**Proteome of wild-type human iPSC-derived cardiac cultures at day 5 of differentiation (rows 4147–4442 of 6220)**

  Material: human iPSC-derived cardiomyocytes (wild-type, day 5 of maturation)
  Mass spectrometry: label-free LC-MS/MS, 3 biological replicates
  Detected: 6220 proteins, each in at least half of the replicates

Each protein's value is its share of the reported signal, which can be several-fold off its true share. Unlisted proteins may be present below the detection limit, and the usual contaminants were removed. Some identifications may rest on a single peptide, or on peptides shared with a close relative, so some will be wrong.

4147. Mediator of RNA polymerase II transcription subunit 14 (MED14): 11 ppm
4148. AMSH-like protease (STAMBPL1): 11 ppm
4149. Coiled-coil domain-containing protein 43 (CCDC43): 11 ppm
4150. E3 ubiquitin-protein ligase E3D (UBE3D): 11 ppm
4151. Transmembrane protein 230 (TMEM230): 11 ppm
4152. Mediator of RNA polymerase II transcription subunit 23 (MED23): 11 ppm
4153. Phosphorylase b kinase regulatory subunit alpha, liver isoform (PHKA2): 11 ppm
4154. Gamma-aminobutyric acid receptor-associated protein-like 1 (GABARAPL1): 11 ppm
4155. Protein spinster homolog 1 (SPNS1): 11 ppm
4156. UPF0488 protein C8orf33 (C8orf33): 11 ppm
4157. Probable helicase with zinc finger domain (HELZ): 11 ppm
4158. Ubiquitin carboxyl-terminal hydrolase isozyme L3 (UCHL3): 11 ppm
4159. Mitochondrial ubiquitin ligase activator of NFKB 1 (MUL1): 11 ppm
4160. FERM domain-containing protein 5 (FRMD5): 11 ppm, found in 2 of 3
4161. Tetraspanin-4 (TSPAN4): 10 ppm
4162. Ubiquitinyl hydrolase 1 (USP33): 10 ppm
4163. ATP-dependent RNA helicase DDX19B (DDX19B): 10 ppm
4164. Protein LTV1 homolog (LTV1): 10 ppm
4165. Succinate dehydrogenase cytochrome b560 subunit, mitochondrial (SDHC): 10 ppm
4166. HLA class II histocompatibility antigen gamma chain (CD74): 10 ppm
4167. Upstream-binding protein 1 (UBP1): 10 ppm
4168. CTD nuclear envelope phosphatase 1 (CTDNEP1): 10 ppm
4169. StAR-related lipid transfer protein 4 (STARD4): 10 ppm
4170. Endoplasmic reticulum protein SC65 (P3H4): 10 ppm
4171. H(+)/Cl(-) exchange transporter 6 (CLCN6): 10 ppm
4172. Mediator of RNA polymerase II transcription subunit 10 (MED10): 10 ppm
4173. Nitric oxide-associated protein 1 (NOA1): 10 ppm
4174. NAD kinase 2, mitochondrial (NADK2): 10 ppm
4175. DNA replication complex GINS protein PSF1 (GINS1): 10 ppm
4176. COMM domain-containing protein 6 (COMMD6): 10 ppm
4177. Receptor-type tyrosine-protein phosphatase delta (PTPRD): 10 ppm
4178. CTTNBP2 N-terminal-like protein (CTTNBP2NL): 10 ppm
4179. General transcription factor II-I repeat domain-containing protein 1 (GTF2IRD1): 10 ppm
4180. Long-chain fatty acid transport protein 1 (SLC27A1): 10 ppm
4181. tRNA selenocysteine 1-associated protein 1 (TRNAU1AP): 10 ppm
4182. Fructose-bisphosphate aldolase (ALDOB): 10 ppm
4183. Arginine/serine-rich protein PNISR (PNISR): 10 ppm
4184. Neuro-oncological ventral antigen 2 (NOVA2): 10 ppm
4185. Activin receptor type-1B (ACVR1B): 10 ppm, found in 2 of 3
4186. RNA helicase (DHX8): 10 ppm
4187. EH domain-containing protein 2 (EHD2): 10 ppm
4188. 1-phosphatidylinositol 4,5-bisphosphate phosphodiesterase gamma-2 (PLCG2): 10 ppm
4189. Peptidyl-tRNA hydrolase ICT1, mitochondrial (MRPL58): 10 ppm
4190. Lysine-specific demethylase 5C (KDM5C): 10 ppm
4191. 2-amino-3-ketobutyrate coenzyme A ligase, mitochondrial (GCAT): 10 ppm
4192. Rho GTPase-activating protein 42 (ARHGAP42): 10 ppm, found in 2 of 3
4193. HAUS augmin-like complex subunit 5 (HAUS5): 10 ppm
4194. Kinetochore protein Nuf2 (NUF2): 10 ppm
4195. Protein NYNRIN (NYNRIN): 10 ppm
4196. Clathrin interactor 1 (CLINT1): 10 ppm
4197. PDZ and LIM domain protein 5 (PDLIM5): 10 ppm
4198. Integrator complex subunit 5 (INTS5): 10 ppm
4199. Serine/threonine-protein kinase 38-like (STK38L): 10 ppm
4200. HEAT repeat-containing protein 3 (HEATR3): 10 ppm
4201. Zinc finger and BTB domain-containing protein 2 (ZBTB2): 10 ppm
4202. Melanoma-associated antigen D1 (MAGED1): 10 ppm
4203. KATNB1-like protein 1 (KATNBL1): 10 ppm
4204. Heat shock-related 70 kDa protein 2 (HSPA2): 10 ppm
4205. Dimethyladenosine transferase 1, mitochondrial (TFB1M): 10 ppm
4206. ADA3 homolog (TADA3): 10 ppm
4207. Transcription factor Dp-1 (TFDP1): 10 ppm
4208. Beta-arrestin-2 (ARRB2): 10 ppm
4209. WD repeat-containing protein 37 (WDR37): 10 ppm
4210. Zinc finger protein 280D (ZNF280D): 10 ppm
4211. Thiamin pyrophosphokinase 1 (TPK1): 10 ppm
4212. Ubiquitin-protein ligase E3C (UBE3C): 10 ppm
4213. TRPM8 channel-associated factor 1 (TCAF1): 10 ppm, found in 2 of 3
4214. Regulator of G-protein signaling 3 (RGS3): 10 ppm, found in 2 of 3
4215. Cysteine and glycine-rich protein 3 (CSRP3): 10 ppm
4216. Methylthioribose-1-phosphate isomerase (MRI1): 10 ppm
4217. PRA1 family protein 2 (PRAF2): 10 ppm
4218. PDZ and LIM domain protein 7 (PDLIM7): 10 ppm
4219. Kinesin-like protein KIF1A (KIF1A): 10 ppm
4220. Persulfide dioxygenase ETHE1, mitochondrial (ETHE1): 10 ppm
4221. Plasma alpha-L-fucosidase (FUCA2): 10 ppm
4222. Ras-related protein Rap-2c (RAP2C): 10 ppm
4223. Phosphatidylinositol 5-phosphate 4-kinase type-2 beta (PIP4K2B): 10 ppm
4224. Glial fibrillary acidic protein (GFAP): 10 ppm, found in 2 of 3
4225. Tumor protein p63-regulated gene 1-like protein (TPRG1L): 10 ppm
4226. Protein MAK16 homolog (MAK16): 10 ppm
4227. 3-keto-steroid reductase/17-beta-hydroxysteroid dehydrogenase 7 (HSD17B7): 10 ppm
4228. Gametogenetin-binding protein 2 (GGNBP2): 10 ppm
4229. Signal transducer and activator of transcription 5B (STAT5B): 10 ppm
4230. Protein FAM83H (FAM83H): 10 ppm
4231. Transcription factor MafG (MAFG): 10 ppm
4232. Serine/threonine-protein phosphatase 2A regulatory subunit B'' subunit alpha (PPP2R3A): 10 ppm
4233. Cdc42 effector protein 3 (CDC42EP3): 10 ppm
4234. Vacuolar protein sorting-associated protein 52 homolog (VPS52): 10 ppm
4235. DNA polymerase epsilon subunit 2 (POLE2): 10 ppm
4236. Lysine-specific demethylase 6A (KDM6A): 10 ppm
4237. Cytoplasmic FMR1-interacting protein 1 (CYFIP1): 9.9 ppm
4238. Importin-13 (IPO13): 9.9 ppm
4239. Integrator complex subunit 13 (INTS13): 9.9 ppm
4240. DNA polymerase iota (POLI): 9.9 ppm
4241. Catenin alpha-3 (CTNNA3): 9.9 ppm
4242. F-BAR domain only protein 2 (FCHO2): 9.9 ppm
4243. LisH domain-containing protein ARMC9 (ARMC9): 9.9 ppm
4244. Vacuolar protein sorting-associated protein 37C (VPS37C): 9.9 ppm
4245. Small ribosomal subunit protein mS26 (MRPS26): 9.9 ppm
4246. Protein PAT1 homolog 1 (PATL1): 9.9 ppm
4247. Myosin-binding protein C, cardiac-type (MYBPC3): 9.9 ppm
4248. Testis-specific Y-encoded-like protein 5 (TSPYL5): 9.9 ppm
4249. Gamma-aminobutyric acid receptor-associated protein-like 2 (GABARAPL2): 9.8 ppm
4250. Intersectin-2 (ITSN2): 9.8 ppm
4251. Chromosome 20 open reading frame 129 (FAM83D): 9.8 ppm, found in 2 of 3
4252. Signal sequence receptor subunit gamma (SSR3): 9.8 ppm
4253. Exportin-6 (XPO6): 9.8 ppm
4254. E3 ubiquitin-protein ligase RBBP6 (RBBP6): 9.8 ppm
4255. Transforming growth factor beta-1 proprotein (TGFB1): 9.8 ppm
4256. Histone-lysine N-methyltransferase SETDB1 (SETDB1): 9.8 ppm
4257. Histone deacetylase 3 (HDAC3): 9.8 ppm
4258. E3 SUMO-protein ligase PIAS4 (PIAS4): 9.8 ppm
4259. Type II inositol 1,4,5-trisphosphate 5-phosphatase (INPP5B): 9.8 ppm
4260. Calpain-9 (CAPN9): 9.8 ppm
4261. SURP and G-patch domain-containing protein 1 (SUGP1): 9.8 ppm
4262. Something about silencing protein 10 (UTP3): 9.8 ppm
4263. Paraplegin (SPG7): 9.8 ppm
4264. Transcriptional repressor p66-alpha (GATAD2A): 9.8 ppm
4265. Splicing factor 3B subunit 5 (SF3B5): 9.8 ppm
4266. Trafficking protein particle complex subunit 6A (TRAPPC6A): 9.8 ppm
4267. Transmembrane protein 245 (TMEM245): 9.7 ppm
4268. DNA topoisomerase 2-binding protein 1 (TOPBP1): 9.7 ppm
4269. Nuclear receptor subfamily 6 group A member 1 (NR6A1): 9.7 ppm
4270. Mast/stem cell growth factor receptor Kit (KIT): 9.7 ppm
4271. Cytochrome c oxidase subunit 7A-related protein, mitochondrial (COX7A2L): 9.7 ppm
4272. FHF complex subunit HOOK interacting protein 2A (FHIP2A): 9.7 ppm
4273. Polyphosphoinositide phosphatase (FIG4): 9.7 ppm
4274. Fibronectin type III domain-containing protein 3B (FNDC3B): 9.7 ppm
4275. RNA-binding protein FXR2 (FXR2): 9.7 ppm
4276. Histone-lysine N-methyltransferase SETD1A (SETD1A): 9.7 ppm
4277. Transforming acidic coiled-coil-containing protein 3 (TACC3): 9.7 ppm
4278. Arylsulfatase B (ARSB): 9.7 ppm
4279. Threonine--tRNA ligase, mitochondrial (TARS2): 9.7 ppm
4280. Thioredoxin-like fold domain-containing protein (M0R296): 9.7 ppm
4281. Selenoprotein W (SELENOW): 9.7 ppm, found in 2 of 3
4282. Endoplasmic reticulum-Golgi intermediate compartment protein 3 (ERGIC3): 9.7 ppm
4283. Atriopeptidase (MME): 9.7 ppm
4284. BET1 homolog (BET1): 9.6 ppm
4285. Little elongation complex subunit 1 (ICE1): 9.6 ppm
4286. Sister chromatid cohesion protein DCC1 (DSCC1): 9.6 ppm
4287. Dynactin subunit 5 (DCTN5): 9.6 ppm
4288. Protein ZNF767 (ZNF767P): 9.6 ppm
4289. Ceramide synthase 2 (CERS2): 9.6 ppm
4290. Protein N-terminal asparagine amidohydrolase (NTAN1): 9.6 ppm
4291. Protein-tyrosine sulfotransferase 2 (TPST2): 9.6 ppm
4292. Girdin (CCDC88A): 9.6 ppm
4293. Ras-related protein Rab-12 (RAB12): 9.6 ppm
4294. WD repeat-containing protein 81 (WDR81): 9.6 ppm
4295. Non-structural maintenance of chromosomes element 3 homolog (NSMCE3): 9.6 ppm
4296. Large ribosomal subunit protein bL32m (MRPL32): 9.6 ppm
4297. Protein timeless homolog (TIMELESS): 9.6 ppm
4298. CDK5 regulatory subunit-associated protein 2 (CDK5RAP2): 9.5 ppm
4299. Actin-related protein 2/3 complex subunit 5 (ARPC5): 9.5 ppm
4300. Uncharacterized protein KIAA2013 (KIAA2013): 9.5 ppm
4301. Pyrroline-5-carboxylate reductase 3 (PYCR3): 9.5 ppm
4302. Peroxisomal leader peptide-processing protease (TYSND1): 9.5 ppm
4303. Serine/threonine-protein phosphatase 2A 55 kDa regulatory subunit B delta isoform (PPP2R2D): 9.5 ppm
4304. Pre-mRNA-processing factor 40 homolog A (PRPF40A): 9.5 ppm
4305. Lysine-specific demethylase 3A (KDM3A): 9.5 ppm, found in 2 of 3
4306. Mitogen-activated protein kinase kinase kinase kinase 3 (MAP4K3): 9.5 ppm
4307. ATP-dependent RNA helicase DDX51 (DDX51): 9.5 ppm
4308. MPN domain-containing protein (MPND): 9.5 ppm
4309. Ran-binding protein 10 (RANBP10): 9.5 ppm
4310. Extracellular superoxide dismutase [Cu-Zn] (SOD3): 9.5 ppm
4311. Coiled-coil domain-containing protein 55 (NSRP1): 9.5 ppm
4312. Beta-1,4-glucuronyltransferase 1 (B4GAT1): 9.5 ppm
4313. Proto-oncogene tyrosine-protein kinase Src (SRC): 9.5 ppm
4314. Active breakpoint cluster region-related protein (ABR): 9.5 ppm
4315. Dimethyladenosine transferase (DIMT1): 9.5 ppm
4316. L-xylulose reductase (DCXR): 9.5 ppm
4317. Trafficking protein particle complex subunit 3 (TRAPPC3): 9.4 ppm
4318. Nuclear factor NF-kappa-B p100 subunit (NFKB2): 9.4 ppm
4319. Teneurin-4 (TENM4): 9.4 ppm
4320. Carboxyl-terminal PDZ ligand of neuronal nitric oxide synthase protein (NOS1AP): 9.4 ppm
4321. BPTI/Kunitz inhibitor domain-containing protein (K7EQZ3): 9.4 ppm, found in 2 of 3
4322. Pterin-4-alpha-carbinolamine dehydratase (PCBD1): 9.4 ppm
4323. ADP-ribosylation factor-binding protein GGA1 (GGA1): 9.4 ppm
4324. Protein crumbs homolog 2 (CRB2): 9.4 ppm
4325. Small ribosomal subunit protein bS18m (MRPS18C): 9.4 ppm
4326. Divergent protein kinase domain 1B (DIPK1B): 9.4 ppm
4327. Kinesin-like protein KIF3B (KIF3B): 9.4 ppm
4328. Dihydropyrimidinase-related protein 4 (DPYSL4): 9.3 ppm
4329. Dehydrogenase/reductase SDR family member 7 (DHRS7): 9.3 ppm
4330. Telomeric repeat-binding factor 2 (TERF2): 9.3 ppm
4331. E2F-associated phosphoprotein (EAPP): 9.3 ppm
4332. Hyaluronan synthase 2 (HAS2): 9.3 ppm, found in 2 of 3
4333. Synaptojanin-2-binding protein (SYNJ2BP): 9.3 ppm
4334. Phosphatidylinositol-3,5-bisphosphate 3-phosphatase MTMR3 (MTMR3): 9.3 ppm, found in 2 of 3
4335. cAMP-dependent protein kinase type II-beta regulatory subunit (PRKAR2B): 9.3 ppm
4336. Guanine nucleotide-binding protein G(I)/G(S)/G(O) subunit gamma-12 (GNG12): 9.3 ppm
4337. Ras GTPase-activating protein nGAP (RASAL2): 9.3 ppm
4338. Schlafen family member 5 (SLFN5): 9.3 ppm
4339. Receptor-type tyrosine-protein phosphatase alpha (PTPRA): 9.3 ppm
4340. RNA polymerase II-associated factor 1 homolog (PAF1): 9.2 ppm
4341. Vacuolar protein sorting-associated protein 26B (VPS26B): 9.2 ppm
4342. Protein SSXT (SS18): 9.2 ppm
4343. Potassium/sodium hyperpolarization-activated cyclic nucleotide-gated channel 2 (HCN2): 9.2 ppm
4344. Breast cancer metastasis-suppressor 1 (BRMS1): 9.2 ppm
4345. Torsin-1A-interacting protein 2, isoform IFRG15 (TOR1AIP2): 9.2 ppm
4346. Ankyrin repeat and SOCS box protein 6 (ASB6): 9.2 ppm
4347. HAUS augmin-like complex subunit 2 (HAUS2): 9.2 ppm
4348. Phospholipase DDHD1 (DDHD1): 9.2 ppm
4349. RNA-binding protein 34 (RBM34): 9.2 ppm
4350. Guided entry of tail-anchored proteins factor CAMLG (CAMLG): 9.2 ppm
4351. RAD51-associated protein 2 (RAD51AP2): 9.2 ppm
4352. m7GpppN-mRNA hydrolase (DCP2): 9.2 ppm
4353. Dual specificity protein phosphatase 6 (DUSP6): 9.2 ppm
4354. Nidogen-2 (NID2): 9.1 ppm
4355. Rho guanine nucleotide exchange factor 10 (ARHGEF10): 9.1 ppm
4356. Tyrosine-protein phosphatase non-receptor type 9 (PTPN9): 9.1 ppm, found in 2 of 3
4357. Guanine nucleotide exchange factor VAV2 (VAV2): 9.1 ppm
4358. Cytoplasmic protein NCK2 (NCK2): 9.1 ppm
4359. Large ribosomal subunit protein eL13 (RPL13): 9.1 ppm
4360. BLOC-2 complex member HPS6 (HPS6): 9.1 ppm
4361. Eukaryotic translation initiation factor 4 gamma 3 (EIF4G3): 9.1 ppm
4362. KOW domain-containing protein (J3QQQ9): 9.1 ppm
4363. Coiled-coil domain-containing protein 22 (CCDC22): 9.1 ppm
4364. Histone H1.10 (H1-10): 9.1 ppm
4365. Putative protein ZBED10P (ZBED10P): 9.1 ppm, found in 2 of 3
4366. SLC35A4 upstream open reading frame protein (SLC35A4): 9.1 ppm
4367. SH2 domain-containing protein 4A (SH2D4A): 9.1 ppm
4368. Estrogen-related receptor gamma (ESRRG): 9.1 ppm
4369. Autophagy-related protein 13 (ATG13): 9.1 ppm
4370. MORC family CW-type zinc finger protein 3 (MORC3): 9.1 ppm
4371. Platelet-activating factor acetylhydrolase 2, cytoplasmic (PAFAH2): 9 ppm
4372. Protein AMN1 homolog (AMN1): 9 ppm, found in 2 of 3
4373. Plexin-A2 (PLXNA2): 9 ppm
4374. DNA replication complex GINS protein SLD5 (GINS4): 9 ppm
4375. Protein ABHD18 (ABHD18): 9 ppm
4376. COMM domain-containing protein (A0A2R8Y600): 9 ppm
4377. Zinc finger CCCH-type with G patch domain-containing protein (ZGPAT): 9 ppm
4378. Dermatan-sulfate epimerase (DSE): 9 ppm
4379. Chromobox protein homolog 2 (CBX2): 9 ppm
4380. Centrosomal protein of 44 kDa (CEP44): 9 ppm
4381. Calcium/calmodulin-dependent protein kinase type 1 (CAMK1): 9 ppm, found in 2 of 3
4382. Transcription elongation factor A protein 1 (TCEA1): 9 ppm
4383. Integrator complex assembly factor WDR73 (WDR73): 9 ppm, found in 2 of 3
4384. Ectonucleotide pyrophosphatase/phosphodiesterase family member 1 (ENPP1): 9 ppm
4385. Vesicle-trafficking protein SEC22a (SEC22A): 9 ppm, found in 2 of 3
4386. Pogo transposable element with KRAB domain (POGK): 9 ppm
4387. BCAS3 microtubule associated cell migration factor (BCAS3): 9 ppm
4388. Biogenesis of lysosome-related organelles complex 1 subunit 2 (BLOC1S2): 9 ppm
4389. Coiled-coil domain-containing protein 93 (CCDC93): 9 ppm
4390. Sialate O-acetylesterase (SIAE): 8.9 ppm
4391. Probable 18S rRNA (guanine-N(7))-methyltransferase (BUD23): 8.9 ppm
4392. Phospholipid phosphatase 3 (PLPP3): 8.9 ppm
4393. Ganglioside GM2 activator (GM2A): 8.9 ppm
4394. Torsin-4A (TOR4A): 8.9 ppm
4395. Coiled-coil domain-containing protein 8 (CCDC8): 8.9 ppm, found in 2 of 3
4396. 2-C-methyl-D-erythritol 4-phosphate cytidylyltransferase-like protein (CRPPA): 8.9 ppm
4397. Targeting protein for Xklp2 (TPX2): 8.9 ppm
4398. TNFAIP3-interacting protein 1 (TNIP1): 8.9 ppm
4399. WD repeat and FYVE domain-containing protein 3 (WDFY3): 8.9 ppm
4400. Thiopurine S-methyltransferase (TPMT): 8.9 ppm
4401. Centrosomal protein of 192 kDa (CEP192): 8.9 ppm
4402. Large ribosomal subunit protein eL36 (RPL36): 8.9 ppm
4403. Centrosomal protein of 41 kDa (CEP41): 8.9 ppm
4404. Chromosome transmission fidelity protein 18 homolog (CHTF18): 8.8 ppm
4405. Serine/threonine-protein kinase 11-interacting protein (STK11IP): 8.8 ppm
4406. Trimethyllysine dioxygenase, mitochondrial (TMLHE): 8.8 ppm
4407. E3 ubiquitin-protein ligase HERC2 (HERC2): 8.8 ppm
4408. E3 ubiquitin-protein ligase TRIM33 (TRIM33): 8.8 ppm
4409. Acidic fibroblast growth factor intracellular-binding protein (FIBP): 8.8 ppm
4410. Tyrosine-protein phosphatase non-receptor type 2 (PTPN2): 8.8 ppm
4411. Gigaxonin (GAN): 8.8 ppm
4412. RWD domain-containing protein 1 (RWDD1): 8.8 ppm
4413. Coilin (COIL): 8.8 ppm
4414. CREB-binding protein (CREBBP): 8.8 ppm
4415. Probable rRNA-processing protein EBP2 (EBNA1BP2): 8.8 ppm
4416. Ras-related protein Rab-31 (RAB31): 8.8 ppm
4417. WW domain-containing oxidoreductase (WWOX): 8.8 ppm
4418. Zinc finger FYVE domain-containing protein 26 (ZFYVE26): 8.8 ppm
4419. Galectin-3-binding protein (LGALS3BP): 8.7 ppm
4420. Thioredoxin domain-containing protein 16 (TXNDC16): 8.7 ppm
4421. Centromere protein U (CENPU): 8.7 ppm, found in 2 of 3
4422. Transforming growth factor beta-2 proprotein (TGFB2): 8.7 ppm
4423. Bridge-like lipid transfer protein family member 3B (BLTP3B): 8.7 ppm
4424. Eyes absent homolog (EYA3): 8.7 ppm
4425. WD repeat-containing protein 49 (WDR49): 8.7 ppm
4426. Protein unc-13 homolog B (UNC13B): 8.7 ppm
4427. tRNA (cytosine(72)-C(5))-methyltransferase NSUN6 (NSUN6): 8.7 ppm
4428. Serine/threonine-protein kinase D2 (PRKD2): 8.7 ppm
4429. A disintegrin and metalloproteinase with thrombospondin motifs 12 (ADAMTS12): 8.7 ppm
4430. Ashwin (C2orf49): 8.7 ppm
4431. E3 SUMO-protein ligase ZBED1 (ZBED1): 8.7 ppm
4432. DNA-directed RNA polymerase III subunit RPC10 (POLR3K): 8.7 ppm, found in 2 of 3
4433. Cyclin-dependent kinase 18 (CDK18): 8.7 ppm, found in 2 of 3
4434. PAX-interacting protein 1 (PAXIP1): 8.7 ppm, found in 2 of 3
4435. Ubiquitin carboxyl-terminal hydrolase 19 (USP19): 8.6 ppm
4436. Inactive C-alpha-formylglycine-generating enzyme 2 (SUMF2): 8.6 ppm
4437. E3 ubiquitin-protein ligase UBR1 (UBR1): 8.6 ppm
4438. Kinesin-like protein KIF16B (KIF16B): 8.6 ppm
4439. Plexin-B1 (PLXNB1): 8.6 ppm
4440. Zinc finger protein 217 (ZNF217): 8.6 ppm
4441. Ornithine transcarbamylase, mitochondrial (OTC): 8.6 ppm, found in 2 of 3
4442. D-glutamate cyclase, mitochondrial (DGLUCY): 8.6 ppm, found in 2 of 3